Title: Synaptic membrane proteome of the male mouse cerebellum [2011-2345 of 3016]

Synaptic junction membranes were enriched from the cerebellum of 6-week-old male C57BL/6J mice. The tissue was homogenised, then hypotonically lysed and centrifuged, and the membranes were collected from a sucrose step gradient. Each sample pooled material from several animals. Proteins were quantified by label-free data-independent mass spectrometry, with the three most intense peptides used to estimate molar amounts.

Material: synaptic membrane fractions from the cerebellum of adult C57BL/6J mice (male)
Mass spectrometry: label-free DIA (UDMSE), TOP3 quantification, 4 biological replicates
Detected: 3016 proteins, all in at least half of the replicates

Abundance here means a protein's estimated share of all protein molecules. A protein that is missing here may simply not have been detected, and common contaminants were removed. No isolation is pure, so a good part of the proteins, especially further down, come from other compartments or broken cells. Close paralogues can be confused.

2011. Sort1, Sortilin  83 ppm
2012. Zdhhc5, Palmitoyltransferase ZDHHC5  83 ppm
2013. Xpo1, Exportin-1  83 ppm
2014. Ttc3, E3 ubiquitin-protein ligase TTC3  83 ppm
2015. Rims4, Regulating synaptic membrane exocytosis protein 4  83 ppm
2016. Rps6ka3, Ribosomal protein S6 kinase alpha-3  83 ppm
2017. Acin1, Apoptotic chromatin condensation inducer in the nucleus  83 ppm
2018. Pgam5, Serine/threonine-protein phosphatase PGAM5, mitochondrial  82 ppm
2019. Golga3, Golgin subfamily A member 3  82 ppm
2020. Npm1, Nucleophosmin  82 ppm
2021. Cse1l, Exportin-2  82 ppm
2022. Mcam, Cell surface glycoprotein MUC18  82 ppm
2023. Arf4, ADP-ribosylation factor 4  82 ppm
2024. Chmp6, Charged multivesicular body protein 6  82 ppm
2025. Erbin, Erbin  82 ppm
2026. Rab3gap2, Rab3 GTPase-activating protein non-catalytic subunit  82 ppm
2027. Dnajc3, DnaJ homolog subfamily C member 3  82 ppm
2028. Rasa3, Ras GTPase-activating protein 3  82 ppm
2029. Vps13c, Intermembrane lipid transfer protein VPS13C  82 ppm
2030. Timmdc1, Complex I assembly factor TIMMDC1, mitochondrial  82 ppm
2031. Adgrb3, Adhesion G protein-coupled receptor B3  82 ppm
2032. Prkar1b, cAMP-dependent protein kinase type I-beta regulatory subunit  81 ppm
2033. Fgf12, Fibroblast growth factor 12  81 ppm
2034. Zc2hc1a, Zinc finger C2HC domain-containing protein 1A  81 ppm
2035. Rgs7bp, Regulator of G-protein signaling 7-binding protein  81 ppm
2036. Snrpd3, Small nuclear ribonucleoprotein Sm D3  81 ppm
2037. Gak, Cyclin-G-associated kinase  81 ppm
2038. Yme1l1, ATP-dependent zinc metalloprotease YME1L1  81 ppm
2039. Atxn10, Ataxin-10  81 ppm
2040. Mrpl40, Large ribosomal subunit protein mL40  80 ppm
2041. Pde2a, cGMP-dependent 3',5'-cyclic phosphodiesterase  80 ppm
2042. Olfm3, Noelin-3  80 ppm
2043. Rasal1, RasGAP-activating-like protein 1  80 ppm, detected in 3 of 4
2044. Dlgap3, Disks large-associated protein 3  80 ppm
2045. Myh4, Myosin-4  80 ppm
2046. Sorl1, Sortilin-related receptor  80 ppm
2047. Stx1a, Syntaxin-1A  80 ppm
2048. Prph, Peripherin  80 ppm
2049. Dmtn, Dematin  80 ppm
2050. Rhot2, Mitochondrial Rho GTPase 2  79 ppm
2051. Dap3, Small ribosomal subunit protein mS29  79 ppm
2052. Gps1, COP9 signalosome complex subunit 1  79 ppm
2053. Rrbp1, Ribosome-binding protein 1  79 ppm
2054. Cplx1, Complexin-1  79 ppm
2055. Neo1, Neogenin  79 ppm
2056. Ccdc51, Mitochondrial potassium channel  79 ppm
2057. Arhgap1, Rho GTPase-activating protein 1  79 ppm
2058. Me1, NADP-dependent malic enzyme  78 ppm
2059. Fbxl20, F-box/LRR-repeat protein 20  78 ppm
2060. Rab3gap1, Rab3 GTPase-activating protein catalytic subunit  78 ppm
2061. Ppp1r21, Protein phosphatase 1 regulatory subunit 21  78 ppm
2062. Nup133, Nuclear pore complex protein Nup133  78 ppm
2063. Scfd1, Sec1 family domain-containing protein 1  78 ppm
2064. Mtss1, Protein MTSS 1  78 ppm
2065. Nectin1, Nectin-1  78 ppm
2066. Pptc7, Protein phosphatase PTC7 homolog  78 ppm
2067. Pds5b, Sister chromatid cohesion protein PDS5 homolog B  78 ppm
2068. Thsd7a, Thrombospondin type-1 domain-containing protein 7A  78 ppm
2069. Actr3b, Actin-related protein 3B  78 ppm
2070. Psma3, Proteasome subunit alpha type-3  78 ppm
2071. Timm10b, Mitochondrial import inner membrane translocase subunit Tim10 B  77 ppm
2072. Snrnp70, U1 small nuclear ribonucleoprotein 70 kDa  77 ppm
2073. Trrap, Transformation/transcription domain-associated protein  77 ppm
2074. Dnah17, Dynein axonemal heavy chain 17  77 ppm
2075. Ermp1, Endoplasmic reticulum metallopeptidase 1  77 ppm
2076. Rp2, Protein XRP2  77 ppm
2077. Sqor, Sulfide:quinone oxidoreductase, mitochondrial  77 ppm
2078. Ptn, Pleiotrophin  77 ppm
2079. Copg2, Coatomer subunit gamma-2  77 ppm
2080. Crym, Ketimine reductase mu-crystallin  77 ppm
2081. Cacnb1, Voltage-dependent L-type calcium channel subunit beta-1  77 ppm
2082. Akap10, A-kinase anchor protein 10, mitochondrial  77 ppm
2083. Cspg5, Chondroitin sulfate proteoglycan 5  77 ppm
2084. Agfg2, Arf-GAP domain and FG repeat-containing protein 2  77 ppm
2085. Gpx1, Glutathione peroxidase 1  76 ppm
2086. Gabarapl2, Gamma-aminobutyric acid receptor-associated protein-like 2  76 ppm
2087. Rps12, Small ribosomal subunit protein eS12  76 ppm
2088. Pdpr, Pyruvate dehydrogenase phosphatase regulatory subunit, mitochondrial  76 ppm
2089. Sarnp, SAP domain-containing ribonucleoprotein  76 ppm
2090. Gda, Guanine deaminase  76 ppm
2091. Uchl3, Ubiquitin carboxyl-terminal hydrolase isozyme L3  76 ppm
2092. Vamp4, Vesicle-associated membrane protein 4  76 ppm
2093. Cep170b, Centrosomal protein of 170 kDa protein B  76 ppm
2094. Mrps27, Small ribosomal subunit protein mS27  75 ppm
2095. Abhd10, Palmitoyl-protein thioesterase ABHD10, mitochondrial  75 ppm
2096. Aifm3, Apoptosis-inducing factor 3  75 ppm
2097. Q8C3W1, Uncharacterized protein C1orf198 homolog  75 ppm
2098. Lama3, Laminin subunit alpha-3  75 ppm
2099. Map1lc3a, Microtubule-associated protein 1 light chain 3 alpha  75 ppm
2100. Pde1b, Dual specificity calcium/calmodulin-dependent 3',5'-cyclic nucleotide phosphodiesterase 1B  75 ppm
2101. Crkl, Crk-like protein  75 ppm
2102. Taok1, Serine/threonine-protein kinase TAO1  75 ppm
2103. Adcy5, Adenylate cyclase type 5  75 ppm
2104. Cope, Coatomer subunit epsilon  75 ppm
2105. Prkaca, cAMP-dependent protein kinase catalytic subunit alpha  75 ppm
2106. Bub3, Mitotic checkpoint protein BUB3  74 ppm
2107. Gcdh, Glutaryl-CoA dehydrogenase, mitochondrial  74 ppm
2108. Chd9, Chromodomain-helicase-DNA-binding protein 9  74 ppm, detected in 3 of 4
2109. Gnat3, Guanine nucleotide-binding protein G(t) subunit alpha-3  74 ppm
2110. Caprin1, Caprin-1  74 ppm
2111. Lrrc8a, Volume-regulated anion channel subunit LRRC8A  74 ppm
2112. Dnpep, Aspartyl aminopeptidase  74 ppm
2113. Snx1, Sorting nexin-1  74 ppm
2114. Dlgap2, Disks large-associated protein 2  74 ppm
2115. Tenm1, Teneurin-1  74 ppm
2116. Gtpbp1, GTP-binding protein 1  73 ppm
2117. Slmap, Sarcolemmal membrane-associated protein  73 ppm
2118. Xpnpep1, Xaa-Pro aminopeptidase 1  73 ppm
2119. Psmb1, Proteasome subunit beta type-1  73 ppm
2120. Atl3, Atlastin-3  73 ppm
2121. Rdh14, Retinol dehydrogenase 14  73 ppm
2122. Trappc9, Trafficking protein particle complex subunit 9  73 ppm
2123. Faim2, Protein lifeguard 2  73 ppm
2124. Sars2, Serine--tRNA ligase, mitochondrial  73 ppm
2125. Mdga2, MAM domain-containing glycosylphosphatidylinositol anchor protein 2  73 ppm
2126. Nop58, Nucleolar protein 58  73 ppm
2127. Agps, Alkyldihydroxyacetonephosphate synthase, peroxisomal  73 ppm
2128. Farsb, Phenylalanine--tRNA ligase beta subunit  73 ppm
2129. Akr1b1, Aldo-keto reductase family 1 member B1  73 ppm
2130. Spred2, Sprouty-related, EVH1 domain-containing protein 2  73 ppm
2131. Kif5a, Kinesin heavy chain isoform 5A  72 ppm
2132. Ppp2r5c, Serine/threonine-protein phosphatase 2A 56 kDa regulatory subunit gamma isoform  72 ppm
2133. Rftn2, Raftlin-2  72 ppm
2134. Pkn1, Serine/threonine-protein kinase N1  72 ppm
2135. Slc12a4, Solute carrier family 12 member 4  72 ppm
2136. Rps10, Small ribosomal subunit protein eS10  72 ppm
2137. Hip1r, Huntingtin-interacting protein 1-related protein  72 ppm
2138. Itm2b, Integral membrane protein 2B  72 ppm
2139. Bri3bp, BRI3-binding protein  72 ppm, detected in 3 of 4
2140. Mfn1, Mitofusin-1  72 ppm
2141. Nt5dc3, 5'-nucleotidase domain-containing protein 3  72 ppm
2142. Gad2, Glutamate decarboxylase 2  72 ppm
2143. Abcf2, ATP-binding cassette sub-family F member 2  72 ppm
2144. Acaca, Acetyl-CoA carboxylase 1  72 ppm
2145. Rpl23a, Large ribosomal subunit protein uL23  72 ppm
2146. Rpl38, Large ribosomal subunit protein eL38  71 ppm
2147. Khdrbs1, KH domain-containing, RNA-binding, signal transduction-associated protein 1  71 ppm
2148. Arl1, ADP-ribosylation factor-like protein 1  71 ppm
2149. Fdxr, NADPH:adrenodoxin oxidoreductase, mitochondrial  71 ppm
2150. Plcb3, 1-phosphatidylinositol 4,5-bisphosphate phosphodiesterase beta-3  71 ppm
2151. Clic4, Chloride intracellular channel protein 4  71 ppm
2152. G6pdx, Glucose-6-phosphate 1-dehydrogenase X  71 ppm
2153. Ptp4a1, Protein tyrosine phosphatase type IVA 1  71 ppm
2154. Actl6b, Actin-like protein 6B  71 ppm
2155. Ptpa, Serine/threonine-protein phosphatase 2A activator  71 ppm
2156. Adgrl1, Adhesion G protein-coupled receptor L1  71 ppm
2157. Gcat, 2-amino-3-ketobutyrate coenzyme A ligase, mitochondrial  71 ppm
2158. Rap2c, Ras-related protein Rap-2c  70 ppm
2159. Slc4a3, Anion exchange protein 3  70 ppm
2160. Rttn, Rotatin  70 ppm
2161. mt-Nd2, NADH-ubiquinone oxidoreductase chain 2  70 ppm
2162. Ndel1, Nuclear distribution protein nudE-like 1  70 ppm
2163. Snx27, Sorting nexin-27  70 ppm
2164. Fam136a, Protein FAM136A  70 ppm
2165. Zfyve26, Zinc finger FYVE domain-containing protein 26  70 ppm
2166. Lzts1, Leucine zipper putative tumor suppressor 1  70 ppm
2167. Atp6v1f, V-type proton ATPase subunit F  70 ppm
2168. Uqcrb, Cytochrome b-c1 complex subunit 7  70 ppm
2169. Pafah1b2, Platelet-activating factor acetylhydrolase IB subunit alpha2  70 ppm
2170. Tsfm, Elongation factor Ts, mitochondrial  69 ppm
2171. Upf1, Regulator of nonsense transcripts 1  69 ppm
2172. Hdac6, Protein deacetylase HDAC6  69 ppm
2173. Akt3, RAC-gamma serine/threonine-protein kinase  69 ppm
2174. Jam3, Junctional adhesion molecule C  69 ppm
2175. Fkbp3, Peptidyl-prolyl cis-trans isomerase FKBP3  69 ppm
2176. Rnf17, RING finger protein 17  69 ppm
2177. Pacs1, Phosphofurin acidic cluster sorting protein 1  69 ppm
2178. Celsr1, Cadherin EGF LAG seven-pass G-type receptor 1  69 ppm
2179. Vps53, Vacuolar protein sorting-associated protein 53 homolog  69 ppm
2180. Tiam1, Rho guanine nucleotide exchange factor TIAM1  69 ppm
2181. Col11a2, Collagen alpha-2(XI) chain  69 ppm
2182. Uqcr10, Cytochrome b-c1 complex subunit 9  69 ppm
2183. Ecpas, Proteasome adapter and scaffold protein ECM29  69 ppm
2184. Ado, 2-aminoethanethiol dioxygenase  69 ppm
2185. Exoc7, Exocyst complex component 7  68 ppm
2186. Cast, Calpastatin  68 ppm
2187. Entpd2, Ectonucleoside triphosphate diphosphohydrolase 2  68 ppm
2188. Astn2, Astrotactin-2  68 ppm
2189. Dnajc16, DnaJ homolog subfamily C member 16  68 ppm
2190. Gnl1, Guanine nucleotide-binding protein-like 1  68 ppm
2191. Cmtr1, Cap-specific mRNA (nucleoside-2'-O-)-methyltransferase 1  68 ppm
2192. Tspan9, Tetraspanin-9  68 ppm
2193. Atp6ap1, V-type proton ATPase subunit S1  67 ppm
2194. Srgap1, SLIT-ROBO Rho GTPase-activating protein 1  67 ppm
2195. Adcy1, Adenylate cyclase type 1  67 ppm
2196. Nptxr, Neuronal pentraxin receptor  67 ppm
2197. Bcr, Breakpoint cluster region protein  67 ppm
2198. Trim32, E3 ubiquitin-protein ligase TRIM32  67 ppm
2199. Ptbp2, Polypyrimidine tract-binding protein 2  67 ppm
2200. Cyth2, Cytohesin-2  67 ppm
2201. Acsf3, Malonate--CoA ligase ACSF3, mitochondrial  67 ppm
2202. Cspg4, Chondroitin sulfate proteoglycan 4  67 ppm
2203. Gabra3, Gamma-aminobutyric acid receptor subunit alpha-3  66 ppm
2204. Tcea1, Transcription elongation factor A protein 1  66 ppm
2205. Arfgef2, Brefeldin A-inhibited guanine nucleotide-exchange protein 2  66 ppm
2206. Espl1, Separin  66 ppm
2207. Cdc42bpa, Serine/threonine-protein kinase MRCK alpha  66 ppm
2208. Ralb, Ras-related protein Ral-B  66 ppm
2209. Thop1, Thimet oligopeptidase  66 ppm
2210. Ethe1, Persulfide dioxygenase ETHE1, mitochondrial  66 ppm
2211. Ndufaf3, NADH dehydrogenase [ubiquinone] 1 alpha subcomplex assembly factor 3  66 ppm
2212. Cit, Citron Rho-interacting kinase  66 ppm
2213. Csmd1, CUB and sushi domain-containing protein 1  66 ppm
2214. Slc25a10, Mitochondrial dicarboxylate carrier  66 ppm
2215. Pdap1, 28 kDa heat- and acid-stable phosphoprotein  66 ppm
2216. Lgmn, Legumain  66 ppm
2217. Rgs6, Regulator of G-protein signaling 6  66 ppm
2218. Fmn2, Formin-2  65 ppm
2219. Bckdhb, 2-oxoisovalerate dehydrogenase subunit beta, mitochondrial  65 ppm
2220. Hbs1l, HBS1-like protein  65 ppm
2221. Hspa1l, Heat shock 70 kDa protein 1-like  65 ppm
2222. Snrpe, Small nuclear ribonucleoprotein E  65 ppm
2223. Cdk5rap2, CDK5 regulatory subunit-associated protein 2  65 ppm
2224. Sf3a1, Splicing factor 3A subunit 1  65 ppm
2225. Astn1, Astrotactin-1  65 ppm
2226. Washc2, WASH complex subunit 2  65 ppm
2227. Gldc, Glycine dehydrogenase (decarboxylating), mitochondrial  65 ppm
2228. Snap29, Synaptosomal-associated protein 29  65 ppm
2229. Tmem11, Transmembrane protein 11, mitochondrial  65 ppm
2230. Fmr1, Fragile X messenger ribonucleoprotein 1  65 ppm
2231. Tnks1bp1, 182 kDa tankyrase-1-binding protein  65 ppm
2232. Baz1b, Tyrosine-protein kinase BAZ1B  65 ppm
2233. Kcnj16, Inward rectifier potassium channel 16  65 ppm
2234. Git2, ARF GTPase-activating protein GIT2  65 ppm
2235. Stx6, Syntaxin-6  64 ppm
2236. Sf3b3, Splicing factor 3B subunit 3  64 ppm
2237. Tex15, Testis-expressed protein 15  64 ppm
2238. Adcy9, Adenylate cyclase type 9  64 ppm
2239. Vwf, von Willebrand factor  64 ppm
2240. Sar1a, Small COPII coat GTPase SAR1A  64 ppm
2241. Cdc5l, Cell division cycle 5-like protein  64 ppm
2242. Exoc8, Exocyst complex component 8  64 ppm
2243. Lancl1, Glutathione S-transferase LANCL1  64 ppm
2244. Me3, NADP-dependent malic enzyme, mitochondrial  64 ppm
2245. Eftud2, 116 kDa U5 small nuclear ribonucleoprotein component  64 ppm
2246. Taok2, Serine/threonine-protein kinase TAO2  64 ppm
2247. Ppp1r8, Nuclear inhibitor of protein phosphatase 1  63 ppm
2248. Ilf3, Interleukin enhancer-binding factor 3  63 ppm
2249. Clcn3, H(+)/Cl(-) exchange transporter 3  63 ppm
2250. Lamtor2, Ragulator complex protein LAMTOR2  63 ppm
2251. Vps41, Vacuolar protein sorting-associated protein 41 homolog  63 ppm
2252. Sphkap, A-kinase anchor protein SPHKAP  63 ppm
2253. Itfg1, T-cell immunomodulatory protein  63 ppm
2254. Zfr, Zinc finger RNA-binding protein  63 ppm
2255. Anxa4, Annexin A4  63 ppm
2256. Gars1, Glycine--tRNA ligase  63 ppm
2257. Mx1, Interferon-induced GTP-binding protein Mx1  63 ppm, detected in 3 of 4
2258. Ddx3y, ATP-dependent RNA helicase DDX3Y  63 ppm
2259. Cdh13, Cadherin-13  62 ppm
2260. Plscr3, Phospholipid scramblase 3  62 ppm
2261. Eif3c, Eukaryotic translation initiation factor 3 subunit C  62 ppm
2262. Igsf9b, Protein turtle homolog B  62 ppm
2263. Cep350, Centrosome-associated protein 350  62 ppm
2264. Prmt8, Protein arginine N-methyltransferase 8  62 ppm
2265. Timm8b, Mitochondrial import inner membrane translocase subunit Tim8 B  62 ppm
2266. Limch1, LIM and calponin homology domains-containing protein 1  62 ppm
2267. Adck1, AarF domain-containing protein kinase 1  62 ppm
2268. Top2b, DNA topoisomerase 2-beta  62 ppm
2269. Esyt1, Extended synaptotagmin-1  62 ppm
2270. Elavl1, ELAV-like protein 1  62 ppm
2271. Stard9, StAR-related lipid transfer protein 9  62 ppm
2272. Rgs17, Regulator of G-protein signaling 17  62 ppm
2273. Arhgef12, Rho guanine nucleotide exchange factor 12  62 ppm
2274. Efr3a, Protein EFR3 homolog A  62 ppm
2275. Sec31a, Protein transport protein Sec31A  61 ppm
2276. Mrps26, Small ribosomal subunit protein mS26  61 ppm, detected in 3 of 4
2277. Mrpl39, Large ribosomal subunit protein mL39  61 ppm
2278. Timm17b, Mitochondrial import inner membrane translocase subunit Tim17-B  61 ppm, detected in 3 of 4
2279. Slc4a7, Sodium bicarbonate cotransporter 3  61 ppm
2280. Lpgat1, Acyl-CoA:lysophosphatidylglycerol acyltransferase 1  61 ppm
2281. Exoc6b, Exocyst complex component 6B  61 ppm
2282. Trpc3, Short transient receptor potential channel 3  61 ppm
2283. Scn8a, Sodium channel protein type 8 subunit alpha  61 ppm
2284. Mia3, Transport and Golgi organization protein 1 homolog  61 ppm
2285. Impact, Protein IMPACT  61 ppm
2286. Eif3d, Eukaryotic translation initiation factor 3 subunit D  60 ppm
2287. Smap2, Stromal membrane-associated protein 2  60 ppm
2288. Numbl, Numb-like protein  60 ppm
2289. Pdcd11, Protein RRP5 homolog  60 ppm
2290. Mrps9, Small ribosomal subunit protein uS9m  60 ppm
2291. Ndufaf4, NADH dehydrogenase [ubiquinone] 1 alpha subcomplex assembly factor 4  60 ppm
2292. Arfgef3, Brefeldin A-inhibited guanine nucleotide-exchange protein 3  60 ppm
2293. Grin2a, Glutamate receptor ionotropic, NMDA 2A  60 ppm
2294. Oxsr1, Serine/threonine-protein kinase OSR1  60 ppm
2295. Atp6ap2, Renin receptor  60 ppm
2296. Rars1, Arginine--tRNA ligase, cytoplasmic  60 ppm
2297. Adss2, Adenylosuccinate synthetase isozyme 2  60 ppm
2298. Pgp, Glycerol-3-phosphate phosphatase  60 ppm
2299. Ist1, IST1 homolog  60 ppm
2300. Psma2, Proteasome subunit alpha type-2  59 ppm
2301. Serbp1, SERPINE1 mRNA-binding protein 1  59 ppm
2302. Acaa1b, 3-ketoacyl-CoA thiolase B, peroxisomal  59 ppm
2303. Lars2, Probable leucine--tRNA ligase, mitochondrial  59 ppm
2304. Sorbs2, Sorbin and SH3 domain-containing protein 2  59 ppm
2305. Jak1, Tyrosine-protein kinase JAK1  59 ppm
2306. Ero1a, ERO1-like protein alpha  59 ppm
2307. Armcx3, Armadillo repeat-containing X-linked protein 3  59 ppm
2308. Cacna2d3, Voltage-dependent calcium channel subunit alpha-2/delta-3  59 ppm
2309. Sae1, SUMO-activating enzyme subunit 1  59 ppm
2310. Iars1, Isoleucine--tRNA ligase, cytoplasmic  59 ppm
2311. Nherf2, Na(+)/H(+) exchange regulatory cofactor NHE-RF2  59 ppm
2312. Kit, Mast/stem cell growth factor receptor Kit  59 ppm
2313. Mast1, Microtubule-associated serine/threonine-protein kinase 1  59 ppm
2314. Cyria, CYFIP-related Rac1 interactor A  59 ppm
2315. Slc12a9, Solute carrier family 12 member 9  58 ppm
2316. Pdpk1, 3-phosphoinositide-dependent protein kinase 1  58 ppm
2317. Fam184b, Protein FAM184B  58 ppm
2318. Dicer1, Endoribonuclease Dicer  58 ppm
2319. Sik3, Serine/threonine-protein kinase SIK3  58 ppm
2320. Nucks1, Nuclear ubiquitous casein and cyclin-dependent kinase substrate 1  58 ppm
2321. Plcl2, Inactive phospholipase C-like protein 2  58 ppm
2322. Ugt8, 2-hydroxyacylsphingosine 1-beta-galactosyltransferase  58 ppm
2323. Cyp46a1, Cholesterol 24-hydroxylase  58 ppm
2324. Vps28, Vacuolar protein sorting-associated protein 28 homolog  58 ppm
2325. Srp68, Signal recognition particle subunit SRP68  58 ppm
2326. Lactb, Serine beta-lactamase-like protein LACTB, mitochondrial  57 ppm
2327. Tmem106b, Transmembrane protein 106B  57 ppm
2328. Akap7, A-kinase anchor protein 7 isoform gamma  57 ppm
2329. Son, Protein SON  57 ppm
2330. Brca2, Breast cancer type 2 susceptibility protein homolog  57 ppm
2331. Rnf14, E3 ubiquitin-protein ligase RNF14  57 ppm
2332. Supv3l1, ATP-dependent RNA helicase SUPV3L1, mitochondrial  57 ppm
2333. Vps50, Syndetin  57 ppm
2334. Rab8a, Ras-related protein Rab-8A  57 ppm
2335. Thnsl1, Threonine synthase-like 1  57 ppm
2336. Dhrs7b, Dehydrogenase/reductase SDR family member 7B  57 ppm
2337. Ykt6, Synaptobrevin homolog YKT6  57 ppm
2338. Cyth1, Cytohesin-1  57 ppm
2339. Fry, Protein furry homolog  56 ppm
2340. Dpm1, Dolichol-phosphate mannosyltransferase subunit 1  56 ppm
2341. Rab33b, Ras-related protein Rab-33B  56 ppm
2342. Utp20, Small subunit processome component 20 homolog  56 ppm
2343. Pld3, 5'-3' exonuclease PLD3  56 ppm
2344. Gatad2b, Transcriptional repressor p66-beta  56 ppm
2345. Adipor1, Adiponectin receptor protein 1  56 ppm